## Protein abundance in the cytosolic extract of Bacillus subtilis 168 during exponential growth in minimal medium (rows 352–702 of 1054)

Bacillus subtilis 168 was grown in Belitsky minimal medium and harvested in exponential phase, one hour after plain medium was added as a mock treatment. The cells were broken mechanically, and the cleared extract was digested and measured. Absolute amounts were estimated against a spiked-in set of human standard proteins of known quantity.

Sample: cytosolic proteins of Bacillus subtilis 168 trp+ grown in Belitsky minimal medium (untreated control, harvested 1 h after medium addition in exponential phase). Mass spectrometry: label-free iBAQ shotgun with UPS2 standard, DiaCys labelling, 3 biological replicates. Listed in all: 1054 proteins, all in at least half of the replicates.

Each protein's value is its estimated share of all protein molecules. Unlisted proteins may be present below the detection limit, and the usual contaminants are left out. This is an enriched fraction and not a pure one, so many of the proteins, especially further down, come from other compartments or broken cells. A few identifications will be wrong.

Rank	Gene	Name	Amount (%)	Detected in
352	ytxH	Uncharacterized protein YtxH	0.031	3/3
353	nin	DNA-entry nuclease inhibitor	0.031	3/3
354	lysA	Diaminopimelate decarboxylase	0.031	3/3
355	punA	Purine nucleoside phosphorylase 1	0.031	3/3
356	brxA	Bacilliredoxin BrxA	0.031	3/3
357	yorD	SPbeta prophage-derived stress response protein SCP1	0.031	3/3
358	glmM	Phosphoglucosamine mutase	0.031	3/3
359	alaS	Alanine--tRNA ligase	0.03	3/3
360	pyrD	Dihydroorotate dehydrogenase B (NAD(+)), catalytic subunit	0.03	3/3
361	tcyA	L-cystine-binding protein TcyA	0.03	3/3
362	thrB	Homoserine kinase	0.03	3/3
363	accD	Acetyl-coenzyme A carboxylase carboxyl transferase subunit beta	0.03	3/3
364	cah	Cephalosporin-C deacetylase	0.03	3/3
365	azoR1	FMN-dependent NADH:quinone oxidoreductase 1	0.03	3/3
366	secA	Protein translocase subunit SecA	0.029	3/3
367	yfiY	Probable siderophore-binding lipoprotein YfiY	0.029	3/3
368	yhaA	Putative amidohydrolase YhaA	0.029	3/3
369	mtrB	Transcription attenuation protein MtrB	0.029	3/3
370	rsfS	Ribosomal silencing factor RsfS	0.029	3/3
371	nupN	ABC transporter guanosine-binding protein NupN	0.029	3/3
372	deoD	Purine nucleoside phosphorylase DeoD-type	0.029	3/3
373	sucD	Succinate--CoA ligase [ADP-forming] subunit alpha	0.029	3/3
374	qoxB	Quinol oxidase subunit 1	0.029	3/3
375	rph	Ribonuclease PH	0.029	3/3
376	yhdR	Putative aspartate aminotransferase YhdR	0.028	3/3
377	yhaH	Uncharacterized membrane protein YhaH	0.028	3/3
378	yugG	Uncharacterized HTH-type transcriptional regulator YugG	0.028	3/3
379	bipA	Large ribosomal subunit assembly factor BipA	0.028	3/3
380	yjcG	Putative phosphoesterase YjcG	0.028	3/3
381	ohrA	Organic hydroperoxide resistance protein OhrA	0.028	3/3
382	yvcT	Probable 2-ketogluconate reductase	0.028	3/3
383	yrbF	Sec translocon accessory complex subunit YrbF	0.027	3/3
384	yqhT	Uncharacterized peptidase YqhT	0.027	3/3
385	glpX	Fructose-1,6-bisphosphatase class 2	0.027	3/3
386	ytiB	Putative carbonic anhydrase YtiB	0.027	3/3
387	yceC	Stress response protein SCP2	0.027	3/3
388	rnc	Ribonuclease 3	0.027	3/3
389	ysdC	Putative aminopeptidase YsdC	0.027	3/3
390	murE	UDP-N-acetylmuramoyl-L-alanyl-D-glutamate--2,6-diaminopimelate ligase	0.027	3/3
391	dapF	Diaminopimelate epimerase	0.026	3/3
392	accA	Acetyl-coenzyme A carboxylase carboxyl transferase subunit alpha	0.026	3/3
393	yodF	Uncharacterized symporter YodF	0.026	3/3
394	clpC	Negative regulator of genetic competence ClpC/MecB	0.026	3/3
395	yoxD	Uncharacterized oxidoreductase YoxD	0.026	3/3
396	flgG	Flagellar basal-body rod protein FlgG	0.026	3/3
397	clpY	ATP-dependent protease ATPase subunit ClpY	0.026	3/3
398	yitJ	Bifunctional homocysteine S-methyltransferase/5,10-methylenetetrahydrofolate reductase	0.026	3/3
399	gsiB	Glucose starvation-inducible protein B	0.026	3/3
400	ampS	Aminopeptidase AmpS	0.026	3/3
401	purR	Purine biosynthesis transcriptional repressor PurR	0.026	3/3
402	ypgR	Uncharacterized protein YpgR	0.026	3/3
403	ylbA	Uncharacterized protein YlbA	0.026	3/3
404	floA	Flotillin-like protein FloA	0.025	3/3
405	resD	Transcriptional regulatory protein ResD	0.025	3/3
406	speB	Agmatinase	0.025	3/3
407	pgcA	Phosphoglucomutase	0.025	3/3
408	cysS	Cysteine--tRNA ligase	0.025	3/3
409	yutJ	NADH dehydrogenase-like protein YutJ	0.025	3/3
410	oppA	Oligopeptide-binding protein OppA	0.025	3/3
411	ffh	Signal recognition particle protein	0.025	3/3
412	yqiT	Leucine dehydrogenase	0.024	3/3
413	ptsA	Phosphotransferase enzyme IIA component PtsA	0.024	3/3
414	pncB	Nicotinate phosphoribosyltransferase	0.024	3/3
415	lutA	Lactate utilization protein A	0.024	3/3
416	pyrB	Aspartate carbamoyltransferase catalytic subunit	0.024	3/3
417	tagD	Glycerol-3-phosphate cytidylyltransferase	0.024	3/3
418	cheV	Chemotaxis protein CheV	0.023	3/3
419	hisA	1-(5-phosphoribosyl)-5-[(5-phosphoribosylamino)methylideneamino] imidazole-4-carboxamide isomerase	0.023	3/3
420	trpS	Tryptophan--tRNA ligase	0.023	3/3
421	gyrA	DNA gyrase subunit A	0.022	3/3
422	ysnA	dITP/XTP pyrophosphatase	0.022	3/3
423	phoE	Uncharacterized phosphatase PhoE	0.022	3/3
424	hpr	DNA-binding transcriptional repressor ScoC	0.022	3/3
425	murD	UDP-N-acetylmuramoylalanine--D-glutamate ligase	0.022	3/3
426	yvyD	Ribosome hibernation promotion factor	0.022	3/3
427	sufS	Cysteine desulfurase SufS	0.022	3/3
428	mtnN	5'-methylthioadenosine/S-adenosylhomocysteine nucleosidase	0.021	3/3
429	pepA	Probable cytosol aminopeptidase	0.021	3/3
430	ytoP	Putative aminopeptidase YtoP	0.021	3/3
431	srfAD	Surfactin synthase thioesterase subunit	0.021	3/3
432	ispG	4-hydroxy-3-methylbut-2-en-1-yl diphosphate synthase (flavodoxin)	0.021	3/3
433	brxC	Monothiol bacilliredoxin BrxC	0.021	3/3
434	yvlB	Uncharacterized protein YvlB	0.021	3/3
435	dnaN	Beta sliding clamp	0.02	3/3
436	yktB	UPF0637 protein YktB	0.02	3/3
437	dapG	Aspartokinase 1	0.02	3/3
438	yubF	Uncharacterized membrane protein YubF	0.02	3/3
439	sufU	Zinc-dependent sulfurtransferase SufU	0.02	3/3
440	glmU	Bifunctional protein GlmU	0.02	3/3
441	wprA	Cell wall-associated protease	0.02	3/3
442	cinA	Putative competence-damage inducible protein	0.02	3/3
443	yfmC	Fe(3+)-citrate-binding protein YfmC	0.02	3/3
444	pdp	Pyrimidine-nucleoside phosphorylase	0.02	3/3
445	murC	UDP-N-acetylmuramate--L-alanine ligase	0.02	3/3
446	yflT	General stress protein 17M	0.02	3/3
447	yclQ	Petrobactin-binding protein YclQ	0.02	3/3
448	yxeH	Putative phosphatase YxeH	0.02	2/3
449	pdaC	Peptidoglycan-N-acetylmuramic acid deacetylase PdaC	0.02	2/3
450	bioI	Biotin biosynthesis cytochrome P450	0.02	3/3
451	salA	Iron-sulfur cluster carrier protein	0.019	3/3
452	divIVA	Septum site-determining protein DivIVA	0.019	3/3
453	opuCA	Glycine betaine/carnitine/choline transport ATP-binding protein OpuCA	0.019	3/3
454	aroH	Chorismate mutase AroH	0.019	3/3
455	htpG	Chaperone protein HtpG	0.019	3/3
456	yrkL	Uncharacterized NAD(P)H oxidoreductase YrkL	0.019	3/3
457	ydaG	General stress protein 26	0.019	3/3
458	ywhB	2-hydroxymuconate tautomerase	0.018	2/3
459	ytpP	Thioredoxin-like protein YtpP	0.018	3/3
460	tasA	Major biofilm matrix component	0.018	3/3
461	trpA	Tryptophan synthase alpha chain	0.018	3/3
462	trpB	Tryptophan synthase beta chain	0.018	3/3
463	serS	Serine--tRNA ligase	0.018	3/3
464	proA	Gamma-glutamyl phosphate reductase	0.018	3/3
465	fliY	Flagellar motor switch phosphatase FliY	0.017	3/3
466	yfkO	Putative NAD(P)H nitroreductase YfkO	0.017	3/3
467	ycsE	5-amino-6-(5-phospho-D-ribitylamino)uracil phosphatase YcsE	0.017	3/3
468	walR	Transcriptional regulatory protein WalR	0.017	3/3
469	ywrO	General stress protein 14	0.017	3/3
470	rbfA	Ribosome-binding factor A	0.017	3/3
471	yfhB	Uncharacterized isomerase YfhB	0.017	3/3
472	pdhI	Pyruvate dehydrogenase inhibitor	0.017	3/3
473	dnaA	Chromosomal replication initiator protein DnaA	0.017	3/3
474	tyrA	Prephenate dehydrogenase	0.017	3/3
475	era	GTPase Era	0.017	3/3
476	sirB	Sirohydrochlorin ferrochelatase	0.016	3/3
477	tagU	Polyisoprenyl-teichoic acid--peptidoglycan teichoic acid transferase TagU	0.016	3/3
478	yjbL	UPF0738 protein YjbL	0.016	3/3
479	hisH	Imidazole glycerol phosphate synthase subunit HisH	0.016	3/3
480	mrgA	Metalloregulation DNA-binding stress protein	0.016	3/3
481	sdhB	Succinate dehydrogenase iron-sulfur subunit	0.016	3/3
482	ydjI	Uncharacterized protein YdjI	0.016	3/3
483	efeM	Iron uptake system component EfeM	0.016	3/3
484	ymfF	Probable inactive metalloprotease YmfF	0.016	3/3
485	ykoF	Putative HMP/thiamine-binding protein YkoF	0.016	3/3
486	rqcP	RQC P-site tRNA stabilizing factor	0.016	3/3
487	pdxK	Pyridoxine kinase	0.016	3/3
488	cheR	Chemotaxis protein methyltransferase	0.016	3/3
489	metN	Methionine import ATP-binding protein MetN	0.016	3/3
490	yerH	Uncharacterized lipoprotein YerH	0.016	3/3
491	ccpA	Catabolite control protein A	0.016	3/3
492	purN	Phosphoribosylglycinamide formyltransferase	0.016	3/3
493	lipM	Octanoyltransferase LipM	0.016	3/3
494	rplI	Large ribosomal subunit protein bL9	0.015	3/3
495	yurT	Uncharacterized protein YurT	0.015	3/3
496	rocF	Arginase	0.015	3/3
497	asnB	Asparagine synthetase [glutamine-hydrolyzing] 1	0.015	3/3
498	gsaB	Glutamate-1-semialdehyde 2,1-aminomutase 2	0.015	3/3
499	spo0F	Sporulation initiation phosphotransferase F	0.015	3/3
500	ytzB	Uncharacterized protein YtzB	0.015	3/3
501	yqcF	Immunity protein YqcF	0.015	3/3
502	hemE	Uroporphyrinogen decarboxylase	0.015	3/3
503	yfjC	Uncharacterized protein YfjC	0.015	2/3
504	hemB	Delta-aminolevulinic acid dehydratase	0.015	3/3
505	iolS	Aldo-keto reductase IolS	0.014	3/3
506	ylbN	Uncharacterized protein YlbN	0.014	3/3
507	ribBA	Riboflavin biosynthesis protein RibBA	0.014	3/3
508	hemL	Glutamate-1-semialdehyde 2,1-aminomutase	0.014	3/3
509	hit	Protein hit	0.014	3/3
510	csrA	Translational regulator CsrA	0.014	3/3
511	ymfH	Uncharacterized zinc protease YmfH	0.014	3/3
512	trxB	Thioredoxin reductase	0.014	3/3
513	yloV	Protein YloV	0.014	3/3
514	xseB	Exodeoxyribonuclease 7 small subunit	0.014	3/3
515	acoA	Acetoin:2,6-dichlorophenolindophenol oxidoreductase subunit alpha	0.014	3/3
516	carB	Carbamoyl phosphate synthase arginine-specific large chain	0.014	3/3
517	acoB	Acetoin:2,6-dichlorophenolindophenol oxidoreductase subunit beta	0.013	3/3
518	yqhL	Uncharacterized protein YqhL	0.013	3/3
519	plsX	Phosphate acyltransferase	0.013	3/3
520	ykoE	Putative HMP/thiamine permease protein YkoE	0.013	3/3
521	plsC	1-acyl-sn-glycerol-3-phosphate acyltransferase	0.013	2/3
522	dppE	Dipeptide-binding protein DppE	0.013	3/3
523	cshB	DEAD-box ATP-dependent RNA helicase CshB	0.013	3/3
524	rimM	Ribosome maturation factor RimM	0.013	3/3
525	yutE	Putative RNase YutE	0.013	3/3
526	katA	Vegetative catalase	0.013	3/3
527	fur	Ferric uptake regulation protein	0.012	2/3
528	der	GTPase Der	0.012	3/3
529	yjhA	Uncharacterized lipoprotein YjhA	0.012	3/3
530	yxiF	Uncharacterized protein YxiF	0.012	3/3
531	drm	Phosphopentomutase	0.012	3/3
532	yvrC	Uncharacterized ABC transporter substrate-binding lipoprotein YvrC	0.012	3/3
533	yqfL	Putative pyruvate, phosphate dikinase regulatory protein	0.012	3/3
534	hisF	Imidazole glycerol phosphate synthase subunit HisF	0.012	3/3
535	gcvPB	Probable glycine dehydrogenase (decarboxylating) subunit 2	0.012	3/3
536	prfB	Peptide chain release factor 2	0.012	3/3
537	yvrP	Putative efflux system protein YvrP	0.012	3/3
538	nrdF	Ribonucleoside-diphosphate reductase subunit beta	0.012	3/3
539	yknW	Membrane protein YknW	0.012	3/3
540	ponA	Penicillin-binding protein 1A/1B	0.012	3/3
541	azr	FMN-dependent NADPH-azoreductase	0.012	3/3
542	dapX	Probable N-acetyl-LL-diaminopimelate aminotransferase	0.012	3/3
543	rny	Ribonuclease Y	0.012	3/3
544	darA	Cyclic di-AMP receptor A	0.011	2/3
545	aroK	Shikimate kinase	0.011	3/3
546	etfB	Electron transfer flavoprotein subunit beta	0.011	3/3
547	argB	Acetylglutamate kinase	0.011	3/3
548	pxpA	5-oxoprolinase subunit A	0.011	3/3
549	yxaI	Uncharacterized protein YxaI	0.011	3/3
550	fadR	Fatty acid metabolism regulator protein	0.011	3/3
551	rsmA	Ribosomal RNA small subunit methyltransferase A	0.011	3/3
552	swrC	Swarming motility protein SwrC	0.011	3/3
553	folE	GTP cyclohydrolase 1	0.011	3/3
554	engB	Probable GTP-binding protein EngB	0.011	3/3
555	chdC	Coproheme decarboxylase	0.011	3/3
556	gntZ	6-phosphogluconate dehydrogenase, NAD(+)-dependent, decarboxylating	0.011	3/3
557	ktrC	Ktr system potassium uptake protein C	0.011	3/3
558	yoaE	Probable oxidoreductase YoaE	0.011	3/3
559	ylmE	Pyridoxal phosphate homeostasis protein	0.011	3/3
560	yxeM	Probable amino-acid-binding protein YxeM	0.011	3/3
561	ykvS	Uncharacterized protein YkvS	0.011	2/3
562	yncF	Deoxyuridine 5'-triphosphate nucleotidohydrolase YncF	0.011	3/3
563	ydgI	Putative NAD(P)H nitroreductase YdgI	0.011	3/3
564	purK	N5-carboxyaminoimidazole ribonucleotide synthase	0.011	3/3
565	spo0J	Stage 0 sporulation protein J	0.011	3/3
566	ytjP	Putative dipeptidase YtjP	0.011	3/3
567	gyrB	DNA gyrase subunit B	0.01	3/3
568	soj	Sporulation initiation inhibitor protein Soj	0.01	3/3
569	secDF	Protein translocase subunit SecDF	0.01	3/3
570	ygaF	Peroxiredoxin Bcp	0.01	3/3
571	deoC	Deoxyribose-phosphate aldolase	0.01	3/3
572	nrdE	Ribonucleoside-diphosphate reductase subunit alpha	0.01	3/3
573	rpoZ	DNA-directed RNA polymerase subunit omega	0.01	3/3
574	bfmBB	Lipoamide acyltransferase component of branched-chain alpha-keto acid dehydrogenase complex	0.01	3/3
575	opuAB	Glycine betaine transport system permease protein OpuAB	0.01	2/3
576	bdr	Bacilliredoxin reductase Bdr	0.0099	3/3
577	yusI	Uncharacterized protein YusI	0.0099	3/3
578	yfmT	Benzaldehyde dehydrogenase YfmT	0.0099	3/3
579	yxxD	Immunity protein YxxD	0.0098	3/3
580	hslO	33 kDa chaperonin	0.0098	3/3
581	artQ	Arginine transport system permease protein ArtQ	0.0098	3/3
582	rpsT	Small ribosomal subunit protein bS20	0.0098	3/3
583	qoxA	Quinol oxidase subunit 2	0.0098	3/3
584	yoaD	Putative 2-hydroxyacid dehydrogenase YoaD	0.0097	3/3
585	misCA	Membrane protein insertase MisCA	0.0097	3/3
586	mnmG	tRNA uridine 5-carboxymethylaminomethyl modification enzyme MnmG	0.0096	3/3
587	comN	Post-transcriptional regulator ComN	0.0095	2/3
588	ycnE	Putative monooxygenase YcnE	0.0095	2/3
589	queF	NADPH-dependent 7-cyano-7-deazaguanine reductase	0.0095	3/3
590	pyrF	Orotidine 5'-phosphate decarboxylase	0.0095	3/3
591	bacG	NADPH-dependent reductase BacG	0.0095	3/3
592	phoH	PhoH-like protein	0.0094	3/3
593	gpsB	Cell cycle protein GpsB	0.0094	2/3
594	cutI	Copper-binding protein CutI	0.0094	3/3
595	yopR	SPbeta prophage-derived uncharacterized protein YopR	0.0094	3/3
596	ftsY	Signal recognition particle receptor FtsY	0.0094	3/3
597	fmt	Methionyl-tRNA formyltransferase	0.0093	3/3
598	panC	Pantothenate synthetase	0.0093	3/3
599	hmoA	Heme-degrading monooxygenase HmoA	0.0093	3/3
600	minD	Septum site-determining protein MinD	0.0092	3/3
601	ctpA	Carboxy-terminal processing protease CtpA	0.0092	3/3
602	yopQ	SPbeta prophage-derived uncharacterized protein YopQ	0.0092	3/3
603	nrnA	Bifunctional oligoribonuclease and PAP phosphatase NrnA	0.009	3/3
604	ytoQ	Uncharacterized protein YtoQ	0.0089	3/3
605	ymxG	Uncharacterized zinc protease YmxG	0.0089	3/3
606	lepA	Elongation factor 4	0.0089	3/3
607	tsaD	tRNA N6-adenosine threonylcarbamoyltransferase	0.0089	2/3
608	ypcP	5'-3' exonuclease	0.0089	2/3
609	argD	Acetylornithine aminotransferase	0.0089	3/3
610	yfkK	UPF0435 protein YfkK	0.0088	2/3
611	ilvE	Branched-chain-amino-acid transaminase 1	0.0088	3/3
612	topA	DNA topoisomerase 1	0.0085	3/3
613	glyQ	Glycine--tRNA ligase alpha subunit	0.0085	3/3
614	yvbH	Uncharacterized protein YvbH	0.0085	3/3
615	ypuA	Uncharacterized protein YpuA	0.0085	3/3
616	rsbRB	RsbT co-antagonist protein RsbRB	0.0084	3/3
617	kduI	4-deoxy-L-threo-5-hexosulose-uronate ketol-isomerase	0.0084	3/3
618	mcpB	Methyl-accepting chemotaxis protein McpB	0.0084	3/3
619	htrA	Serine protease Do-like HtrA	0.0083	3/3
620	rluB	Ribosomal large subunit pseudouridine synthase B	0.0083	3/3
621	khpB	RNA-binding protein KhpB	0.0083	3/3
622	pckA	Phosphoenolpyruvate carboxykinase (ATP)	0.0082	3/3
623	yerC	Uncharacterized protein YerC	0.0081	3/3
624	bdbD	Disulfide bond formation protein D	0.0081	3/3
625	iolU	scyllo-inositol 2-dehydrogenase (NADP(+)) IolU	0.008	3/3
626	uppS	Isoprenyl transferase	0.008	3/3
627	ywiB	Uncharacterized beta-barrel protein YwiB	0.008	3/3
628	ylmB	N-formyl-4-amino-5-aminomethyl-2-methylpyrimidine deformylase	0.0079	3/3
629	bcaP	Branched-chain amino acid permease BcaP	0.0078	3/3
630	mtnX	2-hydroxy-3-keto-5-methylthiopentenyl-1-phosphate phosphatase	0.0078	3/3
631	argC	N-acetyl-gamma-glutamyl-phosphate reductase	0.0078	3/3
632	parC	DNA topoisomerase 4 subunit A	0.0077	3/3
633	lon1	Lon protease 1	0.0077	3/3
634	tagT	Polyisoprenyl-teichoic acid--peptidoglycan teichoic acid transferase TagT	0.0076	2/3
635	cheY	Chemotaxis protein CheY	0.0076	3/3
636	pksS	Polyketide biosynthesis cytochrome P450 PksS	0.0075	3/3
637	queA	S-adenosylmethionine:tRNA ribosyltransferase-isomerase	0.0075	3/3
638	yydI	Probable peptide export ATP-binding protein YydI	0.0075	3/3
639	yhfE	Putative aminopeptidase YhfE	0.0075	3/3
640	gcvT	Aminomethyltransferase	0.0075	3/3
641	yclM	Aspartokinase 3	0.0074	3/3
642	ykrA	Putative phosphatase YkrA	0.0074	3/3
643	nusB	Transcription antitermination protein NusB	0.0074	2/3
644	sigB	RNA polymerase sigma-B factor	0.0073	3/3
645	yvbJ	Uncharacterized membrane protein YvbJ	0.0073	3/3
646	cccB	Cytochrome c-551	0.0073	2/3
647	ydaF	Putative ribosomal N-acetyltransferase YdaF	0.0073	3/3
648	bfmBC	Dihydrolipoyl dehydrogenase	0.0073	3/3
649	ykvY	Putative dipeptidase YkvY	0.0072	3/3
650	yvcJ	Nucleotide-binding protein YvcJ	0.0072	3/3
651	thiD	Hydroxymethylpyrimidine/phosphomethylpyrimidine kinase	0.0072	3/3
652	miaB	tRNA-2-methylthio-N(6)-dimethylallyladenosine synthase	0.0072	3/3
653	ywtE	5-amino-6-(5-phospho-D-ribitylamino)uracil phosphatase YwtE	0.0071	3/3
654	hprK	HPr kinase/phosphorylase	0.0071	3/3
655	mtnW	2,3-diketo-5-methylthiopentyl-1-phosphate enolase	0.007	3/3
656	relA	GTP pyrophosphokinase	0.007	3/3
657	pyrK	Dihydroorotate dehydrogenase B (NAD(+)), electron transfer subunit	0.007	3/3
658	yjjA	Uncharacterized protein YjjA	0.0069	3/3
659	murAA	UDP-N-acetylglucosamine 1-carboxyvinyltransferase 1	0.0069	3/3
660	yvdD	LOG family protein YvdD	0.0069	2/3
661	ribE	Riboflavin synthase	0.0069	3/3
662	nadK2	NAD kinase 2	0.0069	3/3
663	tagE	Poly(glycerol-phosphate) alpha-glucosyltransferase	0.0069	3/3
664	yhdP	UPF0053 protein YhdP	0.0069	3/3
665	ftsA	Cell division protein FtsA	0.0069	3/3
666	ftsE	Cell division ATP-binding protein FtsE	0.0068	3/3
667	lplJ	Lipoate-protein ligase LplJ	0.0068	3/3
668	prpC	Protein phosphatase PrpC	0.0068	3/3
669	murB	UDP-N-acetylenolpyruvoylglucosamine reductase	0.0068	3/3
670	cspR	Putative tRNA (cytidine(34)-2'-O)-methyltransferase	0.0068	2/3
671	yttA	Uncharacterized membrane protein YttA	0.0067	2/3
672	obg	GTPase Obg	0.0067	3/3
673	yczJ	Uncharacterized protein YczJ	0.0067	3/3
674	ppaX	Pyrophosphatase PpaX	0.0066	3/3
675	degS	Signal transduction histidine-protein kinase/phosphatase DegS	0.0066	3/3
676	ywnC	Uncharacterized protein YwnC	0.0066	2/3
677	carA	Carbamoyl phosphate synthase arginine-specific small chain	0.0066	3/3
678	yocD	Putative carboxypeptidase YocD	0.0066	3/3
679	cheA	Chemotaxis protein CheA	0.0066	3/3
680	ykuR	N-acetyldiaminopimelate deacetylase	0.0065	3/3
681	rsmG	Ribosomal RNA small subunit methyltransferase G	0.0065	3/3
682	yqeH	Uncharacterized protein YqeH	0.0065	3/3
683	rpmI	Large ribosomal subunit protein bL35	0.0065	2/3
684	pbpC	Penicillin-binding protein 3	0.0064	3/3
685	yjqA	Uncharacterized protein YjqA	0.0064	2/3
686	rsbRA	RsbT co-antagonist protein RsbRA	0.0064	3/3
687	ftsX	Cell division protein FtsX	0.0063	3/3
688	rbgA	Ribosome biogenesis GTPase A	0.0063	3/3
689	metP	Methionine import system permease protein MetP	0.0062	2/3
690	dnaJ	Chaperone protein DnaJ	0.0062	3/3
691	ygxA	Uncharacterized protein YgxA	0.0062	3/3
692	yhcW	Putative phosphatase YhcW	0.0062	3/3
693	rnr	Ribonuclease R	0.0061	3/3
694	ligA	DNA ligase	0.0061	3/3
695	purE	N5-carboxyaminoimidazole ribonucleotide mutase	0.0061	2/3
696	trhP2	tRNA hydroxylation protein P2	0.0061	3/3
697	gpsA	Glycerol-3-phosphate dehydrogenase [NAD(P)+]	0.0061	3/3
698	fhuD	Iron(3+)-hydroxamate-binding protein FhuD	0.0061	3/3
699	yrdC	Uncharacterized isochorismatase family protein YrdC	0.006	2/3
700	purM	Phosphoribosylformylglycinamidine cyclo-ligase	0.006	3/3
701	prfA	Peptide chain release factor 1	0.006	3/3
702	ypoP	Uncharacterized HTH-type transcriptional regulator YpoP	0.006	3/3